## Phosphatidylinositol transfer protein beta isoform (pitpnbl) in Danio rerio

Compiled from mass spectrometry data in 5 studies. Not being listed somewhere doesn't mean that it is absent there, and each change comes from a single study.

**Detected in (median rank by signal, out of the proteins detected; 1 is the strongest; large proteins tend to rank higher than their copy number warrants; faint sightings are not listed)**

- liver; #1400 of 5200 (1 study)
- ventricle; #2000 of 5000 (1 study)
- eye; #1500 of 2700 (1 study)
- atrium; #2200 of 5300 (1 study)
- larval trunk; #2700 of 5700 (1 study)
- PAC2 cells; #3400 of 6400 (1 study)